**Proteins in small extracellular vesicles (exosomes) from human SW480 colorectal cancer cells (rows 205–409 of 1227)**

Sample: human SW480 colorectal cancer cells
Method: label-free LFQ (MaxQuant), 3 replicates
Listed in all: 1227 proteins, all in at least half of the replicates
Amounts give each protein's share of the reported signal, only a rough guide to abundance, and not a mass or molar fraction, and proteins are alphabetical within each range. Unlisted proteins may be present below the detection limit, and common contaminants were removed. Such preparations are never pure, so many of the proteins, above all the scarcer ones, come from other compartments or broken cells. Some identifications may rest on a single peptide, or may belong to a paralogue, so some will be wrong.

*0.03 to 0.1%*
symbol,protein,known_location
ACLY,ATP-citrate synthase,cytoplasm and cytosol
ADAM10,Disintegrin and metalloproteinase domain-containing protein 10,cell membrane and Golgi
ADGRE5,Adhesion G protein-coupled receptor E5,cell membrane and secreted
AFDN,Afadin,cell junction and adherens junction
ALDOC,Fructose-bisphosphate aldolase C,
ANXA11,Annexin A11,cytoplasm and melanosome
APRT,Adenine phosphoribosyltransferase,cytoplasm
ARPC5,Actin-related protein 2/3 complex subunit 5,cytoplasm and cytoskeleton
ASNS,Asparagine synthetase [glutamine-hydrolyzing],
ATIC,Bifunctional purine biosynthesis protein ATIC,cytoplasm and cytosol
ATP1B1,Sodium/potassium-transporting ATPase subunit beta-1,cell membrane and apical cell membrane
B2M,Beta-2-microglobulin,secreted and cell surface
BAIAP2L1,BAR/IMD domain-containing adapter protein 2-like 1,cytoplasm and cytoskeleton
CAD,CAD protein,
CAND1,Cullin-associated NEDD8-dissociated protein 1,cytoplasm and nucleus
CAP1,Adenylyl cyclase-associated protein 1,cell membrane
CAPZA2,F-actin-capping protein subunit alpha-2,
CASK,Peripheral plasma membrane protein CASK,nucleus and cytoplasm
CBR1,Carbonyl reductase [NADPH] 1,cytoplasm
CCT3,T-complex protein 1 subunit gamma,cytoplasm
CCT4,T-complex protein 1 subunit delta,cytoplasm and melanosome
CCT5,T-complex protein 1 subunit epsilon,cytoplasm and cytoskeleton
CCT6A,T-complex protein 1 subunit zeta,cytoplasm
CCT7,T-complex protein 1 subunit eta,cytoplasm
CCT8,T-complex protein 1 subunit theta,cytoplasm and cytoskeleton
CD151,CD151 antigen,cell membrane
CD59,CD59 glycoprotein,
CD63,CD63 antigen,
CD82,CD82 antigen,cell membrane and cytoplasmic vesicle
CLDN3,Claudin-3,cell junction and tight junction
CNN2,Calponin,
CORO1B,Coronin-1B,cytoplasm and cytoskeleton
CRABP2,Cellular retinoic acid-binding protein 2,cytoplasm and endoplasmic reticulum
CSTB,Cystatin-B,cytoplasm and nucleus
CTTN,Src substrate cortactin,cytoplasm and cytoskeleton
CYRIB,CYFIP-related Rac1 interactor B,membrane and mitochondrion
DBN1,Drebrin,cytoplasm and cell projection
DBNL,Drebrin-like protein,cytoplasm and cytoskeleton
DNM2,Dynamin-2,cytoplasm and cytoskeleton
DPYSL2,Dihydropyrimidinase-related protein 2,cytoplasm and cytosol
EEF1G,Elongation factor 1-gamma,
EFHD2,EF-hand domain-containing protein D2,membrane raft
FABP5,Fatty acid-binding protein 5,cytoplasm and nucleus
FARP1,"FERM, RhoGEF and pleckstrin domain-containing protein 1",
FDPS,Farnesyl pyrophosphate synthase,cytoplasm
FKBP4,Peptidyl-prolyl cis-trans isomerase FKBP4,cytoplasm and cytosol
GARS1,Glycine--tRNA ligase,cytoplasm and cell projection
GNAQ,Guanine nucleotide-binding protein G(q) subunit alpha,cell membrane and Golgi
GOT1,"Aspartate aminotransferase, cytoplasmic",cytoplasm
GRB2,Growth factor receptor-bound protein 2,nucleus and cytoplasm
GSN,Gelsolin,
GSTO1,Glutathione S-transferase omega-1,cytoplasm and cytosol
HLA-B,"HLA class I histocompatibility antigen, B alpha chain",cell membrane and endoplasmic reticulum
HPRT1,Hypoxanthine-guanine phosphoribosyltransferase,cytoplasm
HSPH1,Heat shock protein 105 kDa,cytoplasm
ICAM1,Intercellular adhesion molecule 1,membrane
IDH1,Isocitrate dehydrogenase [NADP] cytoplasmic,cytoplasm and cytosol
IQGAP2,Ras GTPase-activating-like protein IQGAP2,
ITGA3,Integrin alpha-3,cell membrane and cell projection
JUP,Junction plakoglobin,cell junction and adherens junction
KPNB1,Importin subunit beta-1,cytoplasm and nucleus
KRT18,"Keratin, type I cytoskeletal 18",nucleus and cytoplasm
KRT19,"Keratin, type I cytoskeletal 19",
LCK,Tyrosine-protein kinase Lck,cell membrane and cytoplasm
LGALS3BP,Galectin-3-binding protein,secreted and extracellular space
LLGL2,Lethal(2) giant larvae protein homolog 2,
MDH1,"Malate dehydrogenase, cytoplasmic",cytoplasm and cytosol
MTHFD1,"C-1-tetrahydrofolate synthase, cytoplasmic",cytoplasm
MYL12A,"Myosin regulatory light chain 12A (Myosin regulatory light chain MRCL3, isoform CRA_b)",
MYOF,Myoferlin,cell membrane and nucleus
NQO1,NAD(P)H dehydrogenase [quinone] 1,cytoplasm and cytosol
OLA1,Obg-like ATPase 1,
PACSIN2,Protein kinase C and casein kinase substrate in neurons protein 2,cytoplasm and cytoskeleton
PACSIN3,Protein kinase C and casein kinase substrate in neurons protein 3,cytoplasm and cell membrane
PAICS,Bifunctional phosphoribosylaminoimidazole carboxylase/phosphoribosylaminoimidazole succinocarboxamide synthetase,
PCNA,Proliferating cell nuclear antigen,nucleus
PDCD6,Programmed cell death protein 6,endoplasmic reticulum and cytoplasmic vesicle
PEBP1,Phosphatidylethanolamine-binding protein 1,cytoplasm
PGD,"6-phosphogluconate dehydrogenase, decarboxylating",cytoplasm
PKP2,Plakophilin-2,nucleus and cell junction
PLEC,Plectin,cytoplasm and cytoskeleton
PLEK2,Pleckstrin-2,cell projection and lamellipodium membrane
PLP2,Proteolipid protein 2,membrane
PLS1,Plastin-1,cytoplasm and cell projection
PNP,Purine nucleoside phosphorylase,cytoplasm
PPA1,Inorganic pyrophosphatase,cytoplasm
PPP2R1A,Serine/threonine-protein phosphatase 2A 65 kDa regulatory subunit A alpha isoform,cytoplasm and nucleus
PRDX5,"Peroxiredoxin-5, mitochondrial",mitochondrion and cytoplasm
PTK7,Inactive tyrosine-protein kinase 7,membrane and cell junction
PYGL,"Glycogen phosphorylase, liver form",cytoplasm and cytosol
RACK1,Small ribosomal subunit protein RACK1,cell membrane and cytoplasm
RHOB,Rho-related GTP-binding protein RhoB,late endosome membrane and cell membrane
RPL10A,Large ribosomal subunit protein uL1,cytoplasm
RPL4,Large ribosomal subunit protein uL4,cytoplasm
RPL6,Large ribosomal subunit protein eL6,cytoplasm and cytosol
RPL7,Large ribosomal subunit protein uL30,cytoplasm
RPS13,Small ribosomal subunit protein uS15,cytoplasm and nucleus
RPS16,Small ribosomal subunit protein uS9,cytoplasm and nucleus
RPS18,Small ribosomal subunit protein uS13,cytoplasm
RPS2,Small ribosomal subunit protein uS5,cytoplasm and nucleus
RPS3,Small ribosomal subunit protein uS3,cytoplasm and nucleus
RPS4X,"Small ribosomal subunit protein eS4, X isoform",cytoplasm and nucleus
RPS7,Small ribosomal subunit protein eS7,cytoplasm and cytoskeleton
RPS9,Small ribosomal subunit protein uS4,cytoplasm and nucleus
RPSA,40S ribosomal protein SA,
S100A2,Protein S100-A2,
S100A6,Protein S100 (S100 calcium-binding protein),
SARG,Specifically androgen-regulated gene protein,cytoplasm
SCRIB,Protein scribble homolog,cell membrane and cell junction
SEPTIN2,Septin-2,cytoplasm and cytoskeleton
SEPTIN9,Septin-9,cytoplasm and cytoskeleton
SLC16A1,Monocarboxylate transporter 1,cell membrane and basolateral cell membrane
SLC1A4,Neutral amino acid transporter A,membrane and melanosome
SLC38A2,Sodium-coupled neutral amino acid symporter 2,cell membrane
SLC44A1,Choline transporter-like protein 1,cell membrane and mitochondrion
SLC5A3,Sodium/myo-inositol cotransporter,apical cell membrane and basolateral cell membrane
SNAP23,Synaptosomal-associated protein 23,cell membrane and synapse
SRGAP2,SLIT-ROBO Rho GTPase-activating protein 2 (SRGAP2 protein),
ST14,Suppressor of tumorigenicity 14 protein,membrane
STIP1,Stress-induced-phosphoprotein 1,cytoplasm and nucleus
STRA6,Stimulated by retinoic acid gene 6 protein homolog,
STX4,Syntaxin-4,cell membrane and cell projection
STXBP3,Syntaxin-binding protein 3,cytoplasm and cytosol
TCP1,T-complex protein 1 subunit alpha,cytoplasm and cytosol
TJP1,Tight junction protein ZO-1,
TKT,Transketolase,
TNIK,TRAF2 and NCK-interacting protein kinase,nucleus and cytoplasm
TPT1,Translationally-controlled tumor protein,
TUBB2B,Tubulin beta-2B chain,cytoplasm and cytoskeleton
TWF1,Twinfilin-1,cytoplasm and cytoskeleton
TWF2,Twinfilin-2,cytoplasm and cytoskeleton
VAT1,Synaptic vesicle membrane protein VAT-1 homolog,cytoplasm and mitochondrion
VCL,Vinculin,cell membrane and cell junction
VCP,Transitional endoplasmic reticulum ATPase,cytoplasm and cytosol
WARS1,"Tryptophan--tRNA ligase, cytoplasmic",cytoplasm
YWHAH,14-3-3 protein eta,

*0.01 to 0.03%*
gene,name,known_location
AARS1,"Alanine--tRNA ligase, cytoplasmic",cytoplasm and nucleus
ALDH1A3,Retinaldehyde dehydrogenase 3,cytoplasm
AP2B1,AP-2 complex subunit beta,cell membrane and membrane
ASS1,Argininosuccinate synthase,cytoplasm and cytosol
ATP2B4,Plasma membrane calcium-transporting ATPase 4,cell membrane and cell projection
CAPNS1,Calpain small subunit 1,cytoplasm and cell membrane
CD46,Membrane cofactor protein,cytoplasmic vesicle and secretory vesicle
CDH1,Cadherin-1,cell junction and adherens junction
CDK1,Cyclin-dependent kinase 1,nucleus and cytoplasm
CLDN7,Claudin,
CRK,Adapter molecule crk,cytoplasm and cell membrane
CSRP1,Cysteine and glycine-rich protein 1,nucleus
EIF2S3,Eukaryotic translation initiation factor 2 subunit 3,cytoplasm and cytosol
ESD,S-formylglutathione hydrolase,cytoplasm and cytoplasmic vesicle
FYN,Tyrosine-protein kinase Fyn,cytoplasm and nucleus
GART,Trifunctional purine biosynthetic protein adenosine-3,
GIPC1,PDZ domain-containing protein GIPC1,cytoplasm and membrane
GLOD4,Glyoxalase domain-containing protein 4,mitochondrion
GNA11,Guanine nucleotide-binding protein subunit alpha-11,cell membrane and cytoplasm
GNG12,Guanine nucleotide-binding protein G(I)/G(S)/G(O) subunit gamma-12,cell membrane
HINT1,Adenosine 5'-monophosphoramidase HINT1,cytoplasm and nucleus
HSP90AB2P,Putative heat shock protein HSP 90-beta 2,cytoplasm
HSPA4,Heat shock 70 kDa protein 4,cytoplasm
ILK,Scaffold protein ILK,cell junction and focal adhesion
IMPDH2,Inosine-5'-monophosphate dehydrogenase 2,cytoplasm and nucleus
IPO5,Importin-5,cytoplasm and nucleus
IPO7,Importin-7,cytoplasm and nucleus
L1CAM,Neural cell adhesion molecule L1,cell membrane and cell projection
MARCKS,Myristoylated alanine-rich C-kinase substrate,cell membrane and cytoplasm
MARCKSL1,MARCKS-related protein,cytoplasm and cytoskeleton
MELTF,Melanotransferrin,cell membrane
MFGE8,Lactadherin,membrane and secreted
MOB1A,MOB kinase activator 1A,
MYH10,Myosin-10,cell projection and lamellipodium
NAMPT,Nicotinamide phosphoribosyltransferase,nucleus and cytoplasm
NAPG,Gamma-soluble NSF attachment protein,membrane and Golgi
NPEPPS,Aminopeptidase (EC 3.4.11.-),
PABPC1,Polyadenylate-binding protein 1,cytoplasm and stress granule
PHGDH,D-3-phosphoglycerate dehydrogenase,
PITPNB,Phosphatidylinositol transfer protein beta isoform,Golgi and endoplasmic reticulum
PLAUR,Urokinase plasminogen activator surface receptor,cell membrane and cell projection
PLXNA1,Plexin-A1,cell membrane
PSMA7,Proteasome subunit alpha type-7,cytoplasm and nucleus
PSME1,Proteasome activator complex subunit 1,
PTPRJ,Receptor-type tyrosine-protein phosphatase eta,cell membrane and cell projection
RAB14,Ras-related protein Rab-14,recycling endosome and early endosome membrane
RHOG,Rho-related GTP-binding protein RhoG,cell membrane
RP2,Protein XRP2,cell membrane and cell projection
RPL18,60S ribosomal protein L18,
RPL7A,Large ribosomal subunit protein eL8,cytoplasm
RPLP0,Large ribosomal subunit protein uL10,nucleus and cytoplasm
RPS11,Small ribosomal subunit protein uS17,cytoplasm and nucleus
RPS3A,Small ribosomal subunit protein eS1,cytoplasm and nucleus
RPS8,Small ribosomal subunit protein eS8,cytoplasm and membrane
RRAS2,Ras-related protein R-Ras2,cell membrane and Golgi
RSU1,Ras suppressor protein 1,
RUVBL1,RuvB-like 1,nucleus and nucleoplasm
SEPTIN7,Septin-7,
SNX9,Sorting nexin-9,cytoplasmic vesicle membrane and cell membrane
STK26,"Serine/threonine-protein kinase 26 (cDNA FLJ90669 fis, clone PLACE1005519, moderately similar to Homo sapiens STE20-like kinase 3 (mst-3) mRNA)",
STX3,Syntaxin-3,
TJP2,Tight junction protein 2,cell junction and adherens junction
TXNDC17,Thioredoxin domain-containing protein 17,cytoplasm
UBE2K,Ubiquitin-conjugating enzyme E2 K,cytoplasm
UBE2N,Ubiquitin-conjugating enzyme E2 N,nucleus and cytoplasm
VASP,Vasodilator-stimulated phosphoprotein,cytoplasm and cytoskeleton
WASF2,Actin-binding protein WASF2,cytoplasm and cytoskeleton
YKT6,Synaptobrevin homolog YKT6,cytoplasm and cytosol
ZDHHC5,Palmitoyltransferase ZDHHC5,cell membrane and synapse